# Ctif (CBP80/20-dependent translation initiation factor) in Mus musculus

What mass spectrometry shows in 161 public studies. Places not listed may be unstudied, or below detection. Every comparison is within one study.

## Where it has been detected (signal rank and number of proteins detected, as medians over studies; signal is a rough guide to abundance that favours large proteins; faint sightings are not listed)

embryo head — #1600 of 7400 (1 study)
quadriceps muscle — #1400 of 4000 (1 study)
thalamus — #1800 of 5200 (2 studies, 740 to 2800)
cortical neurons (Mus musculus with West Nile virus) — #2000 of 4800 (1 study)
hepatocytes — #2200 of 5800 (2 studies, 2100 to 2400)
spinal cord stem cell cultures — #2600 of 7700 (1 study)
spinal cord neural stem cells — #2200 of 5400 (1 study)
retina — #2500 of 6700 (4 studies, 1800 to 3500)
diaphragm — #2400 of 6100 (1 study)
dorsal root ganglion — #2800 of 7900 (3 studies, 2100 to 3100)
cortical neurons — #2500 of 5800 (6 studies, 1900 to 3700)
midbrain — #2400 of 5100 (1 study)
inhibitory forebrain neurons — #2100 of 3800 (1 study)
primary neurons — #3400 of 9200 (1 study)
prefrontal cortex — #2800 of 6200 (1 study)
pancreatic cancer cells — #3000 of 7100 (1 study)
glomeruli — #3600 of 9700 (1 study)
podocytes — #3200 of 7400 (1 study)
fibroblasts — #3400 of 7900 (1 study)
astrocytes — #3200 of 6800 (2 studies, 2200 to 4200)
hippocampal neurons — #3400 of 7300 (2 studies, 2800 to 4000)
liver — #3100 of 6000 (37 studies, middle half 2400 to 3400)
adipose tissue — #3300 of 6500 (1 study)
hippocampus — #3400 of 6900 (8 studies, middle half 2900 to 3900)
aorta — #2900 of 4600 (2 studies, 2700 to 3000)
skin fibroblasts — #3100 of 5400 (1 study)
cerebral cortex — #3400 of 6300 (7 studies, 1700 to 3900)
neocortex — #3100 of 5100 (1 study)
skeletal muscle — #3600 of 6500 (3 studies, 2500 to 3600)
striatum — #3700 of 7200 (4 studies, 2700 to 4800)
embryonic cerebral cortex — #3500 of 6200 (2 studies, 3400 to 3500)
brain — #3600 of 6700 (20 studies, middle half 3200 to 4000)
brown adipose tissue — #3300 of 5300 (2 studies, 2500 to 4100)
NIH-3T3 cells — #3500 of 5700 (1 study)
tenocytes — #3700 of 6200 (1 study)
forebrain — #4100 of 7600 (1 study)
thoracic aorta — #4200 of 7900 (1 study)
cerebellum — #3700 of 6000 (2 studies, 3300 to 4100)
small cell lung cancer cells — #3600 of 5700 (1 study)
brain endothelial cells — #3900 of 6400 (2 studies, 3000 to 4800)
hypothalamus — #4000 of 6700 (4 studies, 3600 to 4900)
posterior presomitic mesoderm — #4300 of 7400 (1 study)
Th2 cells — #4300 of 7200 (1 study)
intestine — #4500 of 7800 (2 studies, 4100 to 5000)
neural retina — #4100 of 6200 (2 studies, 3200 to 5000)
anterior presomitic mesoderm — #4500 of 7500 (1 study)
MIN6 cells — #4700 of 8300 (1 study)
primary myoblasts — #4000 of 6000 (1 study)
muscle stem cells — #4300 of 6900 (1 study)
kidney — #4600 of 7900 (5 studies, 4000 to 5500)
kidney glomerulus — #5000 of 8800 (1 study)
lung — #4900 of 8400 (5 studies, 3700 to 5700)
hepatoma cells — #4900 of 8600 (1 study)
somites — #4700 of 7500 (1 study)
stomach — #4800 of 7700 (2 studies, 4600 to 4900)
liver sinusoidal endothelial cells — #4400 of 6500 (1 study)
embryonic fibroblasts — #4600 of 6900 (9 studies, middle half 4200 to 5200)
cortical astrocytes — #4500 of 6500 (1 study)
pancreas — #5000 of 7900 (1 study)
ML-1 cells — #4800 of 7100 (1 study)
testis — #5600 of 9600 (2 studies, 4900 to 6400)
CD8+ T cells — #5100 of 7700 (1 study)
subcutaneous adipose tissue — #5700 of 8700 (1 study)
visceral adipose tissue — #5700 of 8700 (1 study)

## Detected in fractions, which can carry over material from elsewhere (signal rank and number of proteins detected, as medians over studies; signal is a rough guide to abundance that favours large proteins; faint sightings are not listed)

brain, pericentric heterochromatin — #780 of 2800 (1 study)

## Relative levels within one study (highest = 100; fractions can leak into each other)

liver 100, brain 92, kidney 57
dorsal root ganglion 100, dorsal spinal cord 35, paw skin 20

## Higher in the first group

LPS (24 h) vs untreated, in Kdm5b knockout cells — immortalized adult-derived mouse microglial (IMG) cells — 1.5-fold (n=3)
p62 T352A knock-in vs p62 wild type, both with hepatocyte Atg7 knockout — cytoplasmic fraction of livers from 3-month-old C57BL/6 mice — 1.8-fold
Neisseria OMVs (50 µg/mL, 24 h) vs PBS — mouse macrophages in culture — 1.7-fold (n=3)
E15.5 vs E14 — neocortex lysate of CD-1 mice — 1.7-fold (n=3)

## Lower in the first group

4 weeks vs 1 week of age — brain of C57BL/6J mice — 1.7-fold (n=9)
DSS colitis day 80 vs healthy — decellularized extracellular matrix of colon from mice — 4.2-fold (n=5)
wild-type C. rodentium-attached cells (6 dpi) vs uninfected — EpCAM+ colonic epithelial cells sorted from distal colon of C57BL/6 mice — 1.8-fold (n=3)
CRM12 C. rodentium-attached cells (6 dpi) vs uninfected — EpCAM+ colonic epithelial cells sorted from distal colon of C57BL/6 mice — 1.9-fold (n=3)
CYLD-deficient vs wild-type, day 3 of reprogramming — mouse embryonic fibroblasts and early iPSC colonies during reprogramming with Yamanaka factors — 1.5-fold (n=3)
CYLD-deficient vs wild-type, day 4 of reprogramming — mouse embryonic fibroblasts and early iPSC colonies during reprogramming with Yamanaka factors — 1.6-fold (n=3)
medium from Atg7 knockout adipocytes vs medium from wild type adipocytes, both on high-fat diet — medium conditioned for 24 h by gonadal white adipose tissue adipocytes from high-fat-diet-fed mice — 1.7-fold (n=4)
wild-type Citrobacter rodentium infection vs uninfected — intestinal epithelial cells isolated from the colon of mice — 1.3-fold (n=2)
CGI-58 ASO vs control ASO, both on CDAHFD — liver of mice fed a choline-deficient, L-amino acid-defined, high-fat diet — 1.8-fold (n=6)
hepatocyte Tsc1 knockout with RagA GTP vs wild type — livers of adult female mice after 24 h fasting — 1.3-fold (n=4)
hepatocyte-specific Atg7 knockout vs control — cytoplasmic fraction of livers from 3-month-old C57BL/6 mice — 2.1-fold
24 h 2D culture of primary hepatocytes vs whole liver — primary hepatocytes isolated from liver of adult male C57BL/6NTac mice and 2D-cultured vs liver of adult male C57BL/6NTac mice — 3-fold (n=8)
Ddx41 KI/KI knock-in vs wild type — retina of mice — 1.5-fold (n=3)
imiquimod with vehicle gel vs vehicle gel only — back skin of adult mice — 2.1-fold (n=6)

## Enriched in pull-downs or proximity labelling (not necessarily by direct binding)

UV cross-linked vs non-cross-linked, wild type — RNA-bound peptides from brain cells of 12-week-old wild-type and R6/2 Huntington's disease model mice — quantified only in WT UV (n=5)
UV cross-linked vs non-cross-linked, R6/2 model — RNA-bound peptides from brain cells of 12-week-old wild-type and R6/2 Huntington's disease model mice — quantified only in HD UV (n=5)

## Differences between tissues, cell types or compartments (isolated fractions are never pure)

dorsal spinal cord vs dorsal root ganglia — Mus musculus — 2.8-fold lower (n=6)
kidney vs brain — Mus musculus — 1.7-fold lower (n=2)
kidney vs liver, ZT4 — Mus musculus nuclear extract — 2.7-fold lower (n=3)
kidney vs liver, ZT7 — Mus musculus nuclear extract — 3.4-fold lower (n=3)
kidney vs liver, ZT10 — Mus musculus nuclear extract — 2.2-fold lower (n=3)
lung vs liver, ZT7 — Mus musculus nuclear extract — 3.7-fold lower (n=3)
lung vs liver, ZT10 — Mus musculus nuclear extract — 2-fold lower (n=3)
nucleus vs cytosol — mouse neural stem cells — 2-fold lower (n=4)

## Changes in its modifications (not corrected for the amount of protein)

S299 phosphorylation (Q6PEE2): pilocarpine-induced status epilepticus vs mock treatment, both 4 h after, diazepam given to both — hippocampus of adult male C57BL/6N mice — 1.6-fold higher (n=4)
S72 phosphorylation (Q6PEE2): JAK2 V617F vs wild-type JAK2, both untreated — mouse Ba/F3 pro-B cells expressing JAK2 — quantified only in V617F untreated (n=4)